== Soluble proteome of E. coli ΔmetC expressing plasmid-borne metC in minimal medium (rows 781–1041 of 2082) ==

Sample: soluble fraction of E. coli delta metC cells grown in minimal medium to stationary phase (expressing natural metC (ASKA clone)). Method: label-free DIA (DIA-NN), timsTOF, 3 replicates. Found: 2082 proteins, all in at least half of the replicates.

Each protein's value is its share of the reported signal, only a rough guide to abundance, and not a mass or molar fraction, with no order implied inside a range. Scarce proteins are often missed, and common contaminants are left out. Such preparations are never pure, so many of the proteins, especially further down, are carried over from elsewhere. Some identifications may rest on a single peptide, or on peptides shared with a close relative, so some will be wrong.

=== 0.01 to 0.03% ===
add (Adenosine deaminase)
alaC (Glutamate-pyruvate aminotransferase AlaC) [usual location: cytoplasm]
allE ((S)-ureidoglycine aminohydrolase) [usual location: cytoplasm]
ansA (L-asparaginase 1) [usual location: cytoplasm]
argF (Ornithine carbamoyltransferase subunit F) [usual location: cytoplasm]
argP (HTH-type transcriptional regulator ArgP)
aroL (Shikimate kinase 2) [usual location: cytoplasm]
artI (Putative ABC transporter arginine-binding protein 2) [usual location: periplasm]
atpC (ATP synthase epsilon chain) [usual location: cell inner membrane]
azoR (FMN-dependent NADH:quinone oxidoreductase)
bamA (Outer membrane protein assembly factor BamA) [usual location: cell outer membrane]
betB (Betaine aldehyde dehydrogenase)
bfr (Bacterioferritin)
bioB (Biotin synthase)
bioD1 (ATP-dependent dethiobiotin synthetase BioD 1) [usual location: cytoplasm]
cdd (Cytidine deaminase)
cheY (Chemotaxis protein CheY) [usual location: cytoplasm]
cmoA (Carboxy-S-adenosyl-L-methionine synthase)
coaA (Pantothenate kinase) [usual location: cytoplasm]
coaBC (Coenzyme A biosynthesis bifunctional protein CoaBC)
coaD (Phosphopantetheine adenylyltransferase) [usual location: cytoplasm]
cobU (Bifunctional adenosylcobalamin biosynthesis protein CobU)
cspE (Cold shock-like protein CspE) [usual location: cytoplasm]
curA (NADPH-dependent curcumin reductase)
cutC (PF03932 family protein CutC) [usual location: cytoplasm]
cyaY (Iron-sulfur cluster assembly protein CyaY)
cydB (Cytochrome bd-I ubiquinol oxidase subunit 2) [usual location: cell inner membrane]
cyoB (Cytochrome bo(3) ubiquinol oxidase subunit 1) [usual location: cell inner membrane]
dapE (Succinyl-diaminopimelate desuccinylase)
dapF (Diaminopimelate epimerase) [usual location: cytoplasm]
darP (Dual-action ribosomal maturation protein DarP) [usual location: cytoplasm]
dcrB (Inner membrane lipoprotein DcrB) [usual location: cell membrane]
ddlB (D-alanine--D-alanine ligase B) [usual location: cytoplasm]
def (Peptide deformylase)
degQ (Periplasmic pH-dependent serine endoprotease DegQ) [usual location: periplasm]
deoA (Thymidine phosphorylase)
dnaB (Replicative DNA helicase DnaB)
dsbA (Thiol:disulfide interchange protein DsbA) [usual location: periplasm]
dsbC (Thiol:disulfide interchange protein DsbC) [usual location: periplasm]
ecnB (Entericidin B) [usual location: cell membrane]
eco (Ecotin) [usual location: periplasm]
elaA (Protein ElaA)
elaB (Protein ElaB) [usual location: cell inner membrane]
emrA (Multidrug export protein EmrA) [usual location: cell inner membrane]
emtA (Endo-type membrane-bound lytic murein transglycosylase A) [usual location: cell outer membrane]
eutL (Bacterial microcompartment shell protein EutL) [usual location: bacterial microcompartment]
fabY (Probable acyltransferase FabY)
fdx (2Fe-2S ferredoxin)
fepA (Ferrienterobactin receptor) [usual location: cell outer membrane]
ffh (Signal recognition particle protein) [usual location: cytoplasm]
fimA (Type-1 fimbrial protein, A chain) [usual location: fimbrium]
fimF (Protein FimF) [usual location: fimbrium]
fklB (FKBP-type 22 kDa peptidyl-prolyl cis-trans isomerase) [usual location: cytoplasm and periplasm]
frmA (S-(hydroxymethyl)glutathione dehydrogenase) [usual location: cytoplasm]
frsA (Esterase FrsA)
fruB (Multiphosphoryl transfer protein) [usual location: cytoplasm]
fruK (1-phosphofructokinase)
gabD (Succinate-semialdehyde dehydrogenase [NADP(+)] GabD)
gadA (Glutamate decarboxylase alpha)
gadB (Glutamate decarboxylase beta) [usual location: cytoplasm and membrane]
galE (UDP-glucose 4-epimerase)
galK (Galactokinase) [usual location: cytoplasm]
gatD (Galactitol 1-phosphate 5-dehydrogenase)
gldA (Glycerol dehydrogenase)
glf (UDP-galactopyranose mutase)
glgB (1,4-alpha-glucan branching enzyme GlgB)
glgP (Glycogen phosphorylase)
glgX (Glycogen debranching enzyme)
gloC (Hydroxyacylglutathione hydrolase GloC)
glpX (Fructose-1,6-bisphosphatase 1 class 2) [usual location: cytoplasm]
gmhB (D-glycero-beta-D-manno-heptose-1,7-bisphosphate 7-phosphatase) [usual location: cytoplasm]
gph (Phosphoglycolate phosphatase)
gpsA (Glycerol-3-phosphate dehydrogenase [NAD(P)+]) [usual location: cytoplasm]
grxA (Glutaredoxin 1)
hda (DnaA regulatory inactivator Hda) [usual location: cell inner membrane]
hflC (Modulator of FtsH protease HflC) [usual location: cell inner membrane]
hsdS (Type I restriction enzyme EcoKI specificity subunit)
hxpA (Hexitol phosphatase A)
iadA (Isoaspartyl dipeptidase) [usual location: cytoplasm]
insA9/insA1/insA5/… (Insertion element IS1 9 protein InsA)
ispA (Farnesyl diphosphate synthase) [usual location: cytoplasm]
kbp (Potassium binding protein Kbp) [usual location: cytoplasm]
kdgK (2-dehydro-3-deoxygluconokinase)
kdgR (HTH-type transcriptional regulator KdgR) [usual location: cytoplasm]
kdsB (3-deoxy-manno-octulosonate cytidylyltransferase) [usual location: cytoplasm]
ligA (DNA ligase)
lipA (Lipoyl synthase) [usual location: cytoplasm]
lplA (Lipoate-protein ligase A) [usual location: cytoplasm]
lptB (Lipopolysaccharide export system ATP-binding protein LptB) [usual location: cytoplasm and cell inner membrane]
lysA (Diaminopimelate decarboxylase)
lysU (Lysine--tRNA ligase, heat inducible) [usual location: cytoplasm]
malP (Maltodextrin phosphorylase)
manZ (PTS system mannose-specific EIID component) [usual location: cell inner membrane]
mdoD (Glucans biosynthesis protein D) [usual location: periplasm]
menD (2-succinyl-5-enolpyruvyl-6-hydroxy-3-cyclohexene-1-carboxylate synthase)
menI (1,4-dihydroxy-2-naphthoyl-CoA hydrolase)
mfd (Transcription-repair-coupling factor) [usual location: cytoplasm]
mglB (D-galactose/methyl-galactoside binding periplasmic protein MglB) [usual location: periplasm]
mgsA (Methylglyoxal synthase) [usual location: cytoplasm]
mnaT (L-amino acid N-acyltransferase MnaT)
mnmA (tRNA-specific 2-thiouridylase MnmA) [usual location: cytoplasm]
mnmE (tRNA modification GTPase MnmE) [usual location: cytoplasm]
mnmG (tRNA uridine 5-carboxymethylaminomethyl modification enzyme MnmG) [usual location: cytoplasm]
moaD (Molybdopterin synthase sulfur carrier subunit)
moaE (Molybdopterin synthase catalytic subunit)
modE (DNA-binding transcriptional dual regulator ModE) [usual location: cytoplasm]
mog (Molybdopterin adenylyltransferase)
mppA (Periplasmic murein peptide-binding protein MppA) [usual location: periplasm]
mraZ (Transcriptional regulator MraZ) [usual location: cytoplasm and nucleoid]
mrcB (Penicillin-binding protein 1B) [usual location: cell inner membrane]
msrC (Free methionine-R-sulfoxide reductase)
mtlD (Mannitol-1-phosphate 5-dehydrogenase)
murC (UDP-N-acetylmuramate--L-alanine ligase) [usual location: cytoplasm]
murE (UDP-N-acetylmuramoyl-L-alanyl-D-glutamate--2,6-diaminopimelate ligase) [usual location: cytoplasm]
nadB (L-aspartate oxidase) [usual location: cytoplasm]
nadR (Trifunctional NAD biosynthesis/regulator protein NadR) [usual location: cell membrane and cytoplasm]
nagA (N-acetylglucosamine-6-phosphate deacetylase)
nagB (Glucosamine-6-phosphate deaminase)
nagC (DNA-binding transcriptional dual regulator NagC)
nagD (Ribonucleotide monophosphatase NagD)
nagE (PTS system N-acetylglucosamine-specific EIICBA component) [usual location: cell inner membrane]
nagZ (Beta-hexosaminidase) [usual location: cytoplasm]
narP (Nitrate/nitrite response regulator protein NarP)
ndh (Type II NADH:quinone oxidoreductase) [usual location: cell inner membrane]
nemA (N-ethylmaleimide reductase)
nikR (Nickel-responsive regulator)
nirB (Nitrite reductase (NADH) large subunit)
nirD (Nitrite reductase (NADH) small subunit) [usual location: cytoplasm]
nudE (ADP compounds hydrolase NudE)
nudF (ADP-ribose pyrophosphatase)
oppD (Oligopeptide transport ATP-binding protein OppD) [usual location: cell inner membrane]
panE (2-dehydropantoate 2-reductase) [usual location: cytoplasm]
parC (DNA topoisomerase 4 subunit A) [usual location: cell membrane]
pdhR (Pyruvate dehydrogenase complex repressor)
pepP (Xaa-Pro aminopeptidase) [usual location: cytoplasm]
pinQ (Serine recombinase PinQ)
plsB (Glycerol-3-phosphate acyltransferase) [usual location: cell inner membrane]
pncC (Nicotinamide-nucleotide amidohydrolase PncC)
ppiD (Periplasmic chaperone PpiD) [usual location: cell inner membrane]
ppk (Polyphosphate kinase) [usual location: cell membrane]
ppsR (Phosphoenolpyruvate synthase regulatory protein)
prmA (Ribosomal protein L11 methyltransferase) [usual location: cytoplasm]
pstS (Phosphate-binding protein PstS) [usual location: periplasm]
ptsG (PTS system glucose-specific EIICB component) [usual location: cell inner membrane]
ptsP (Phosphoenolpyruvate-dependent phosphotransferase system) [usual location: cytoplasm]
purK (N5-carboxyaminoimidazole ribonucleotide synthase)
purM (Phosphoribosylformylglycinamidine cyclo-ligase) [usual location: cytoplasm]
queC (7-cyano-7-deazaguanine synthase)
queF (NADPH-dependent 7-cyano-7-deazaguanine reductase) [usual location: cytoplasm]
raiA (Ribosome-associated inhibitor A)
rapZ (RNase adapter protein RapZ)
rbsK (Ribokinase) [usual location: cytoplasm]
relA (GTP pyrophosphokinase)
ribD (Riboflavin biosynthesis protein RibD)
ribF (Bifunctional riboflavin kinase/FMN adenylyltransferase)
rlmF (Ribosomal RNA large subunit methyltransferase F) [usual location: cytoplasm]
rlmJ (Ribosomal RNA large subunit methyltransferase J)
rluE (Ribosomal large subunit pseudouridine synthase E)
rna (Ribonuclease I) [usual location: periplasm and cytoplasm]
rnpA (Ribonuclease P protein component)
rob (Right origin-binding protein)
rof (Protein rof)
roxA (Ribosomal protein uL16 3-hydroxylase)
rpoN (RNA polymerase sigma-54 factor)
rsd (Regulator of sigma D) [usual location: cytoplasm]
rseB (Sigma-E factor regulatory protein RseB) [usual location: periplasm]
rsgA (Small ribosomal subunit biogenesis GTPase RsgA) [usual location: cytoplasm]
rsmA (Ribosomal RNA small subunit methyltransferase A) [usual location: cytoplasm]
rsmH (Ribosomal RNA small subunit methyltransferase H) [usual location: cytoplasm]
rsmI (Ribosomal RNA small subunit methyltransferase I) [usual location: cytoplasm]
rstA (Transcriptional regulatory protein RstA) [usual location: cytoplasm]
ruvB (Holliday junction branch migration complex subunit RuvB) [usual location: cytoplasm]
sad (Succinate semialdehyde dehydrogenase [NAD(P)+] Sad)
sbp (Sulfate-binding protein) [usual location: periplasm]
selA (L-seryl-tRNA(Sec) selenium transferase) [usual location: cytoplasm]
selB (Selenocysteine-specific elongation factor) [usual location: cytoplasm]
selU (tRNA 2-selenouridine synthase)
sixA (Phosphohistidine phosphatase SixA)
slyX (Protein SlyX)
solA (N-methyl-L-tryptophan oxidase)
speG (Spermidine N(1)-acetyltransferase) [usual location: cytoplasm]
sseA (3-mercaptopyruvate sulfurtransferase) [usual location: cytoplasm]
sthA (Soluble pyridine nucleotide transhydrogenase) [usual location: cytoplasm]
sufB (Iron-sulfur cluster assembly protein SufB)
sufD (Iron-sulfur cluster assembly protein SufD)
sufS (Cysteine desulfurase) [usual location: cytoplasm]
tcyN (L-cystine transport system ATP-binding protein TcyN) [usual location: cell inner membrane]
tdk (Thymidine kinase) [usual location: cytoplasm]
tesB (Acyl-CoA thioesterase 2)
thiH (2-iminoacetate synthase)
thiI (tRNA sulfurtransferase) [usual location: cytoplasm]
tilS (tRNA(Ile)-lysidine synthase) [usual location: cytoplasm]
tktB (Transketolase 2)
trhP (tRNA hydroxylation protein P)
trmD (tRNA (guanine-N(1)-)-methyltransferase) [usual location: cytoplasm]
tsaE (tRNA threonylcarbamoyladenosine biosynthesis protein TsaE) [usual location: cytoplasm]
ubiD (3-octaprenyl-4-hydroxybenzoate carboxy-lyase) [usual location: cell membrane]
ugpQ (Glycerophosphodiester phosphodiesterase, cytoplasmic) [usual location: cytoplasm]
uraA (Uracil permease) [usual location: cell inner membrane]
uup (ATP-binding protein Uup) [usual location: cytoplasm]
uvrA (UvrABC system protein A) [usual location: cytoplasm]
uvrC (UvrABC system protein C) [usual location: cytoplasm]
uvrY (Response regulator UvrY) [usual location: cytoplasm]
uxaC (Uronate isomerase)
uxuA (Mannonate dehydratase)
wbbI (Beta-1,6-galactofuranosyltransferase WbbI) [usual location: cytoplasm]
wzzB (Chain length determinant protein) [usual location: cell inner membrane]
yahO (Uncharacterized protein YahO) [usual location: periplasm]
yajG (Uncharacterized lipoprotein YajG) [usual location: cell membrane]
yajL (Protein/nucleic acid deglycase 3)
ybdL (Methionine aminotransferase) [usual location: cytoplasm]
ybeY (Endoribonuclease YbeY) [usual location: cytoplasm]
ybgC (Acyl-CoA thioester hydrolase YbgC) [usual location: cell inner membrane]
ybhB (UPF0098 protein YbhB) [usual location: cytoplasm]
ybhG (UPF0194 membrane protein YbhG) [usual location: periplasm]
ybiT (Probable ATP-binding protein YbiT)
ybjQ (UPF0145 protein YbjQ)
ycbX (Uncharacterized protein YcbX)
yccJ (Uncharacterized protein YccJ)
yceF (7-methyl-GTP pyrophosphatase) [usual location: cytoplasm]
ycgR (Flagellar brake protein YcgR) [usual location: bacterial flagellum basal body]
yciK (Uncharacterized oxidoreductase YciK)
yciN (Protein YciN)
ydbK (Probable pyruvate-flavodoxin oxidoreductase)
ydcY (Uncharacterized protein YdcY)
ydgA (Protein YdgA) [usual location: cell inner membrane]
yeaO (Uncharacterized protein YeaO)
yebF (Protein YebF) [usual location: secreted]
yecD (Isochorismatase family protein YecD)
yecF (Uncharacterized protein YecF)
yecJ (Uncharacterized protein YecJ)
yecM (Protein YecM)
yeiR (Zinc chaperone YeiR)
yejG (Uncharacterized protein YejG)
yejK (Nucleoid-associated protein YejK) [usual location: cytoplasm and nucleoid]
yejL (UPF0352 protein YejL)
yfaY (NMN amidohydrolase-like protein YfaY)
yfcD (Uncharacterized Nudix hydrolase YfcD)
yffB (Protein YffB)
ygeA (Broad specificity amino-acid racemase YgeA)
ygjR (Uncharacterized oxidoreductase YgjR)
yhbW (Luciferase-like monooxygenase)
yhdE (dTTP/UTP pyrophosphatase) [usual location: cytoplasm]
yheO (Uncharacterized protein YheO)
yhjJ (Protein YhjJ) [usual location: periplasm]
yiaJ (DNA-binding transcriptional repressor YiaJ)
yibN (Uncharacterized protein YibN)
yigL (Pyridoxal phosphate phosphatase YigL)
yiiM (Protein YiiM)
yjdJ (Uncharacterized protein YjdJ)
yjeI (Uncharacterized protein YjeI)
yjgR (Uncharacterized protein YjgR)
yjiA (Zinc chaperone YjiA)
ynfB (UPF0482 protein YnfB)
ynfE (Putative dimethyl sulfoxide reductase chain YnfE) [usual location: cell membrane]
ynhG (Probable L,D-transpeptidase YnhG) [usual location: periplasm]
ynjE (Thiosulfate sulfurtransferase YnjE) [usual location: periplasm]
ypeA (Acetyltransferase YpeA)
yqhD (NADPH-dependent aldehyde reductase YqhD)
yqjD (Uncharacterized protein YqjD) [usual location: cell inner membrane]
ysgA (Putative carboxymethylenebutenolidase)